## MAPRE1 (Microtubule-associated protein RP/EB family member 1), Homo sapiens (entries 1 to 247 of 1237)

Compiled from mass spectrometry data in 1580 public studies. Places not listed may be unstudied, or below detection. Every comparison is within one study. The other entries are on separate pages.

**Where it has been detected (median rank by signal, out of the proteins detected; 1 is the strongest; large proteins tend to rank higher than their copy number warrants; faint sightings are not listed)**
• iPSC-derived dopaminergic neurons: #94 of 8800 (1 study)
• BLM cells: #150 of 7700 (1 study)
• HUVEC-CS cells: #150 of 5900 (1 study)
• SK-MEL-147 cells: #190 of 8000 (1 study)
• neural stem cell spheroids: #120 of 2600 (1 study)
• OECM-1 cells: #200 of 6700 (1 study)
• LX-2 cells: #210 of 7300 (2 studies, 130 to 290)
• SNU-423 cells: #210 of 6600 (1 study)
• SCC61 cells: #160 of 3300 (1 study)
• NCI-H1650 cells: #160 of 3300 (1 study)
• neural stem cells: #260 of 8400 (2 studies, 210 to 310)
• Ramos cells: #190 of 4500 (5 studies, 47 to 440)
• adipose tissue mast cells: #160 of 3000 (1 study)
• NBL-S cells: #180 of 3900 (1 study)
• brain organoids (Homo sapiens with Oropouche virus): #220 of 5200 (1 study)
• skin-derived mast cells: #190 of 4100 (1 study)
• lymphoma cell lines: #290 of 9100 (1 study)
• HEK293A cells: #200 of 4400 (1 study)
• Caco-2 cells (Homo sapiens with Severe acute respiratory syndrome coronavirus 2): #220 of 5100 (4 studies, 190 to 670)
• A1847 cells: #200 of 4400 (1 study)
• Caco-2 cells: #210 of 4500 (7 studies, 120 to 640)
• U1 cells (Homo sapiens with Human immunodeficiency virus 1): #250 of 6400 (1 study)
• CCRF-CEM cells: #190 of 3600 (1 study)
• ERα-CALUX cells: #220 of 4700 (1 study)
• skin mast cells: #170 of 2900 (1 study)
• PNT1A cells: #240 of 5300 (1 study)
• HCC38 cells: #100 of 960 (1 study)
• KARPAS-45 cells: #200 of 3400 (1 study)
• ChiPS4 cells: #210 of 3900 (1 study)
• P12-ICHIKAWA cells: #200 of 3300 (1 study)
• glioma stem cells: #300 of 7000 (3 studies, 290 to 450)
• HEL cells: #270 of 5500 (1 study)
• WPMY-1 cells: #200 of 3100 (1 study)
• SiHa cells (Homo sapiens with Human papillomavirus type 16): #230 of 3900 (1 study)
• OMM2.5 cells: #210 of 3400 (1 study)
• HMC3 cells: #330 of 8100 (2 studies, 250 to 410)
• induced neurons: #280 of 5900 (5 studies, 260 to 600)
• GAMG cells: #310 of 7000 (2 studies, 180 to 440)
• SK-MEL-239 cells: #260 of 4700 (1 study)
• EGI-1 cells: #290 of 5800 (1 study)
• patient-derived glioblastoma cells: #240 of 4100 (1 study)
• low-grade serous ovarian carcinoma cell lines: #280 of 5500 (1 study)
• telencephalic organoids: #290 of 5900 (1 study)
• hematopoietic stem cells: #230 of 3500 (1 study)
• H1299 cells: #330 of 7300 (3 studies, 320 to 360)
• NLF cells: #230 of 3600 (1 study)
• microglia: #330 of 7200 (1 study)
• HFE145 cells: #190 of 2400 (1 study)
• HFE cells: #160 of 1700 (1 study)
• TT cells: #360 of 8100 (1 study)
• RC-K8 cells: #350 of 7800 (1 study)
• cortical neurons: #190 of 2200 (1 study)
• DAOY cells: #310 of 5900 (2 studies, 180 to 440)
• SU-DIPGXIII cells: #210 of 2600 (1 study)
• T-ALL cells: #280 of 4800 (2 studies, 260 to 310)
• blood platelets: #210 of 2600 (4 studies, 170 to 910)
• JeKo-1 cells: #310 of 5500 (1 study)
• 2-cell embryo: #330 of 6100 (1 study)
• A549 cells (Homo sapiens with Influenza A virus): #350 of 7100 (4 studies, 340 to 1800)
• differentiated neural progenitor cells: #320 of 5900 (1 study)
• U-87 MG cells: #370 of 7400 (3 studies, 290 to 780)
• LGG275 astrocytoma cells: #320 of 5300 (1 study)
• A549 cells (Homo sapiens with Influenza B virus): #320 of 5300 (1 study)
• HEL92.1.7 cells: #330 of 5800 (1 study)
• iPSC-derived midbrain progenitor cells: #360 of 6700 (1 study)
• HPB-ALL cells: #250 of 3200 (1 study)
• MDA-MB-436 cells: #180 of 1600 (1 study)
• ECRF24 cells: #260 of 3300 (1 study)
• 451Lu cells: #280 of 4000 (1 study)
• Burkitt lymphoma tumor: #310 of 4900 (1 study)
• SKOV3-IP1 cells: #360 of 6300 (1 study)
• Merkel cell carcinoma xenograft tumor (Homo sapiens with Mus musculus): #460 of 11000 (1 study)
• platelets: #250 of 3100 (7 studies, 140 to 1100)
• HEK293 Flp-In cells: #410 of 8400 (1 study)
• SK-MEL-28 cells: #380 of 7000 (2 studies, 330 to 420)
• PANC-1 and stellate cell co-culture: #210 of 2200 (1 study)
• A431 cells: #360 of 6200 (4 studies, 160 to 2300)
• double-positive cells: #350 of 5800 (1 study)
• RPTEC/TERT1 cells: #270 of 3300 (2 studies, 230 to 300)
• cerebral organoids: #340 of 5400 (9 studies, middle half 240 to 470)
• A431/CCKBR cells: #280 of 3500 (1 study)
• LOUCY cells: #280 of 3600 (1 study)
• pluripotent stem cell-derived neurons: #300 of 4100 (1 study)
• Huh1 cells: #360 of 5900 (2 studies, 310 to 400)
• iPSC-derived myoblasts: #350 of 5700 (1 study)
• colon submucosa/wall: #260 of 3000 (1 study)
• podocytes: #240 of 2700 (2 studies, 240 to 250)
• SW1463 cells: #440 of 8600 (1 study)
• Caki-2 cells: #220 of 2100 (2 studies, 200 to 230)
• iPSC-derived midbrain dopaminergic neurons: #390 of 6800 (2 studies, 310 to 470)
• trophectoderm-like cells: #440 of 8600 (1 study)
• SK-N-BE(2) cells: #380 of 6600 (2 studies, 290 to 480)
• ALL-SIL cells: #270 of 3300 (1 study)
• 1321N1 cells: #500 of 11000 (1 study)
• SW620 cells: #340 of 5000 (6 studies, 230 to 480)
• HMEC-1 cells: #280 of 3300 (1 study)
• MOLT-16 cells: #280 of 3400 (1 study)
• RCC4 cells: #380 of 6300 (1 study)
• Jurkat cells: #360 of 5600 (19 studies, middle half 280 to 540)
• OCI cells: #260 of 2900 (1 study)
• SQ20B cells: #280 of 3200 (1 study)
• induced regulatory T cells: #290 of 3500 (1 study)
• MD55A3 cells: #430 of 7700 (1 study)
• N/TERT keratinocytes: #340 of 4700 (1 study)
• WM239A cells: #420 of 7200 (1 study)
• iPSC-derived neurons: #410 of 6800 (6 studies, 69 to 910)
• germinal vesicle oocytes: #390 of 6000 (1 study)
• HCC1937 cells: #320 of 4100 (1 study)
• neural progenitor cells: #380 of 5700 (5 studies, 200 to 590)
• BxPC-3 cells: #290 of 3300 (3 studies, 290 to 360)
• SH-SY5Y cells: #420 of 7100 (16 studies, middle half 340 to 620)
• SK-N-BE(2)-C cells: #350 of 4700 (1 study)
• Flp-In 293 cells: #440 of 7700 (1 study)
• internal thoracic artery endothelial cells: #280 of 3000 (1 study)
• urothelial tumor cells: #310 of 3700 (1 study)
• 293T cells (Homo sapiens with Severe acute respiratory syndrome coronavirus 2): #440 of 7600 (1 study)
• MOLT-4 cells: #380 of 5600 (2 studies, 370 to 390)
• RD cells (Homo sapiens with Enterovirus A71): #260 of 2600 (1 study)
• neurons: #390 of 5800 (1 study)
• HAP1 cells: #440 of 7000 (12 studies, middle half 360 to 680)
• JSQ-3 cells: #300 of 3300 (1 study)
• colon cancer cells: #410 of 6100 (1 study)
• B-ALL cells: #220 of 1800 (1 study)
• HCC827 cells: #350 of 4500 (2 studies, 220 to 480)
• SW480 cells: #420 of 6500 (9 studies, middle half 280 to 540)
• macrophages: #330 of 3900 (1 study)
• 92-1 cells: #290 of 2900 (1 study)
• KM12C cells: #440 of 6800 (1 study)
• CD4+CCR6+ T cells: #380 of 5000 (1 study)
• MFM223 and MDA-MB-231 cells: #440 of 6900 (1 study)
• pancreatic cancer cell lines: #320 of 3500 (1 study)
• cultured cancer cells: #490 of 8300 (1 study)
• Hep3B2.1-7 cells: #430 of 6600 (1 study)
• T2 cells: #370 of 4700 (1 study)
• MAST109 cells: #500 of 8700 (1 study)
• KBM-7 cells: #470 of 7500 (1 study)
• KM12SM cells: #440 of 6700 (1 study)
• cultured breast cell line: #450 of 6900 (1 study)
• LS1034 cells: #480 of 7900 (1 study)
• urothelial tumoroids: #340 of 3800 (1 study)
• leukemic stem/progenitor cells: #480 of 7800 (1 study)
• MDA-MB-231 cells: #360 of 4200 (39 studies, middle half 260 to 520)
• HSB-2 cells: #320 of 3300 (1 study)
• COR-L24 cells: #510 of 8500 (1 study)
• activated CD4+ T cells: #330 of 3400 (1 study)
• luminal progenitor cells: #430 of 5800 (1 study)
• retinal pigment epithelium: #480 of 7100 (1 study)
• T-REx-293 cells: #480 of 7100 (2 studies, 340 to 620)
• OE19 cells: #320 of 3200 (1 study)
• SaOS-2 cells: #420 of 5400 (2 studies, 310 to 520)
• OPM-2 cells: #510 of 8100 (1 study)
• NCI-H2030 cells: #430 of 5600 (2 studies, 360 to 490)
• 293T cells: #420 of 5400 (2 studies)
• pancreatic neuroendocrine neoplasm: #480 of 7000 (1 study)
• AC16 cells: #460 of 6500 (2 studies, 460 to 470)
• induced pluripotent stem cells: #480 of 7000 (20 studies, middle half 340 to 860)
• Huh7 cells (Homo sapiens with Poliovirus): #250 of 1800 (1 study)
• fibroblasts (Homo sapiens with human cytomegalovirus): #480 of 6600 (1 study)
• CHLA-266 cells: #310 of 2700 (1 study)
• endothelial cells: #390 of 4300 (1 study)
• hTERT RPE-1 cells: #500 of 7100 (3 studies, 380 to 800)
• VCaP cells: #470 of 6300 (2 studies, 150 to 780)
• Calu-3 cells (Homo sapiens with Severe acute respiratory syndrome coronavirus 2): #510 of 7400 (4 studies, 400 to 590)
• stem cell-derived islets: #410 of 4700 (1 study)
• OE33 cells: #400 of 4600 (2 studies, 300 to 500)
• HEK293 cells: #440 of 5400 (53 studies, middle half 340 to 590)
• midbrain organoids: #390 of 4400 (2 studies, 200 to 580)
• GSC456 glioblastoma stem cells: #500 of 7000 (1 study)
• HEK293T cells: #410 of 4700 (50 studies, middle half 290 to 610)
• H226 cells: #340 of 3100 (1 study)
• blastocyst: #460 of 5800 (1 study)
• endothelial colony forming cells: #550 of 8300 (1 study)
• EA.hy926 cells: #530 of 7900 (2 studies, 480 to 580)
• Mast97 cells: #560 of 8700 (1 study)
• H9 embryonic stem cells: #410 of 4600 (1 study)
• U937 cells: #440 of 5400 (6 studies, 240 to 660)
• OV81.2 cells: #510 of 7200 (1 study)
• LP-1 cells: #550 of 8100 (1 study)
• U2OS cells: #430 of 5000 (19 studies, middle half 320 to 690)
• Ewing sarcoma xenograft tumors (Homo sapiens with Mus musculus): #450 of 5600 (1 study)
• Panc-1 cells: #460 of 5600 (8 studies, middle half 380 to 670)
• Huh7 cells: #490 of 6500 (14 studies, middle half 330 to 710)
• SK-MEL-2 cells: #500 of 6600 (1 study)
• conventional CD4+ T cells: #340 of 3000 (1 study)
• naive T cells: #450 of 5400 (1 study)
• RT-112 cells: #310 of 2600 (2 studies, 130 to 500)
• SUP-T1 cells: #320 of 2700 (2 studies, 270 to 380)
• HD-MB03 cells: #410 of 4300 (2 studies, 320 to 490)
• memory T cells: #460 of 5500 (1 study)
• LNCaP AI cells: #510 of 6700 (1 study)
• dermal microvascular endothelial cells: #510 of 6700 (2 studies, 410 to 600)
• cortical organoids: #430 of 4800 (5 studies, 340 to 610)
• Huh-7 Lunet cells: #320 of 2700 (1 study)
• HUVEC: #480 of 6000 (7 studies, 270 to 1100)
• KCNR cells: #580 of 8700 (1 study)
• C-28/I2 cells: #390 of 3800 (1 study)
• hESC-derived organoids: #530 of 7200 (1 study)
• LN-229 cells: #280 of 2000 (2 studies, 180 to 380)
• CD34+ hematopoietic stem/progenitor cells: #530 of 7000 (1 study)
• CD4+ CAR-T cells: #450 of 5100 (1 study)
• Huh7 cells (Homo sapiens with Zika virus): #270 of 1800 (1 study)
• OCI-AML2 cells: #460 of 5200 (2 studies, 310 to 610)
• bone marrow reticulocytes: #270 of 1700 (1 study)
• imBMEP-A cells: #380 of 3500 (1 study)
• PEER cells: #370 of 3400 (1 study)
• OVCAR-8 cells: #500 of 6000 (3 studies, 280 to 920)
• Hs 766T cells: #310 of 2400 (2 studies, 310 to 320)
• gastric cancer cell lines: #560 of 7500 (1 study)
• pancreatic duct-like organoids: #460 of 5200 (2 studies, 360 to 570)
• iPSC-derived astrocytes (Homo sapiens with JC polyomavirus): #560 of 7600 (1 study)
• mature monocyte-derived dendritic cells (Homo sapiens with human herpesvirus 1): #400 of 3800 (1 study)
• pluripotent stem cells: #480 of 5600 (1 study)
• SIG-M5 cells: #490 of 5800 (1 study)
• AMO-1 cells: #410 of 3900 (2 studies, 230 to 590)
• peripheral blood leukocytes: #410 of 4100 (1 study)
• LN-18 cells: #310 of 2300 (1 study)
• ABC-1 cells: #370 of 3300 (1 study)
• AC16 cells (Homo sapiens with Severe acute respiratory syndrome coronavirus 2): #430 of 4400 (1 study)
• SET-2 cells: #500 of 5900 (1 study)
• SUIT-2.028 cells: #270 of 1700 (1 study)
• HPNE cells: #460 of 4900 (1 study)
• SEM cells: #590 of 8100 (1 study)
• monocyte-derived mature dendritic cells (Homo sapiens with Human alphaherpesvirus 1): #410 of 3900 (1 study)
• HMy2.C1R cells: #580 of 7700 (1 study)
• hepatic progenitor cells: #380 of 3400 (1 study)
• A673 cells: #510 of 5900 (2 studies, 280 to 730)
• monocyte-derived mature dendritic cells (Homo sapiens with Human alphaherpesvirus 2): #410 of 3900 (1 study)
• SUM159PT cells: #490 of 5600 (6 studies, 340 to 1700)
• lung microvascular endothelial cells: #450 of 4600 (1 study)
• glioblastoma tumor: #370 of 3100 (1 study)
• BT-20 cells: #520 of 6000 (2 studies, 340 to 700)
• regulatory T cells: #370 of 3100 (1 study)
• AGS cells: #490 of 5300 (3 studies, 480 to 510)
• A549 cells: #530 of 6200 (33 studies, middle half 400 to 770)
• ACHN cells: #390 of 3400 (1 study)
• CD3+ T cells: #380 of 3100 (1 study)
• 143B cells: #450 of 4500 (1 study)
• tonsil: #480 of 5000 (1 study)
• pancreatic stellate cells: #350 of 2600 (2 studies, 330 to 360)
• BT-549 cells: #520 of 5900 (4 studies, 120 to 1300)
• NT2-D1 cells: #470 of 4800 (1 study)
• NCI-H23 cells: #500 of 5400 (2 studies, 370 to 640)
• mature monocyte-derived dendritic cells (Homo sapiens with human herpesvirus 2): #420 of 3800 (1 study)
• SK-N-BE(2) cells (Homo sapiens with Human alphaherpesvirus 3): #510 of 5600 (1 study)
• epidermis of skin equivalent: #420 of 3700 (1 study)
• iPSC-derived podocytes: #400 of 3400 (1 study)
• MKN45 cells: #340 of 2400 (1 study)